# TG 18:2_33:1

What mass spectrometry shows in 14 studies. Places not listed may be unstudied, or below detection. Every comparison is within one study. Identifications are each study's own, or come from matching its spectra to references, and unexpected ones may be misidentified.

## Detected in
• blood plasma (Homo sapiens)	4 studies
• blood serum (Bos taurus)	1 study
• blood serum (Homo sapiens)	1 study
• umbilical cord blood plasma (Homo sapiens)	1 study
• MCF-7 cells (Homo sapiens)	1 study
• T-47D cells (Homo sapiens)	1 study
• feces (Homo sapiens)	1 study
• A549 cells (Homo sapiens)	1 study
• bone marrow-derived macrophages (Mus musculus)	1 study
• blood plasma (Mus musculus)	1 study
• liver (Mus musculus)	1 study
• liver (Rattus norvegicus)	1 study

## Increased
• plasma of mice bearing A375 human melanoma xenografts | long-chain triglyceride ketogenic diet vs control diet | 2x (n=11)
• plasma of mice bearing A375 human melanoma xenografts | LCT-MCT ketogenic diet vs control diet | 1.8x (n=10)
• plasma of mice bearing WM3000 human melanoma xenografts | long-chain triglyceride ketogenic diet vs control diet | 2.7x (n=12)
• plasma of mice bearing WM3000 human melanoma xenografts | LCT-MCT ketogenic diet vs control diet | 2.6x (n=12)
• plasma of mice bearing WM47 human melanoma xenografts | long-chain triglyceride ketogenic diet vs control diet | 1.8x (n=7)
• bone marrow-derived macrophages from male C57BL/6J mice | TLR2 ligand (48 h) vs no ligand, both preloaded with acetylated LDL | 2.2x (n=4)
• bone marrow-derived macrophages from male C57BL/6J mice | TLR3 ligand (48 h) vs no ligand, both preloaded with acetylated LDL | 3.1x (n=4)
• bone marrow-derived macrophages from male C57BL/6J mice | TLR4 ligand (48 h) vs no ligand, both preloaded with acetylated LDL | 5.8x (n=4)
• bone marrow-derived macrophages from male C57BL/6J mice | TLR7 ligand (48 h) vs no ligand, both preloaded with acetylated LDL | 7.7x (n=4)
• bone marrow-derived macrophages from male C57BL/6J mice | TLR9 ligand (48 h) vs no ligand, both preloaded with acetylated LDL | 2.8x (n=4)
• bone marrow-derived macrophages differentiated in culture from C57BL/6J mice | TLR3 ligand (24 h) vs untreated | 2.4x (n=4)
• bone marrow-derived macrophages differentiated in culture from C57BL/6J mice | TLR4 ligand (24 h) vs untreated | 1.5x (n=4)
• bone marrow-derived macrophages from C57BL/6J mice | TLR9 ligand (48 h) vs untreated | quantified only in WT TLR9 (n=4)
• bone marrow-derived macrophages from C57BL/6J mice, IFNAR knockout | interferon-gamma vs untreated, in IFNAR knockout cells | quantified only in IFN-gamma (n=4)
• bone marrow-derived macrophages from C57BL/6J mice, IFNAR knockout | TLR4 ligand vs untreated, in IFNAR knockout cells | quantified only in TLR4 (n=4)
• human MCF-7 breast cancer cells | giredestrant (1 nM, 7 days) vs DMSO | 1.9x (n=4)
• human MCF-7 breast cancer cells | giredestrant plus palbociclib (7 days) vs DMSO | 4.2x (n=4)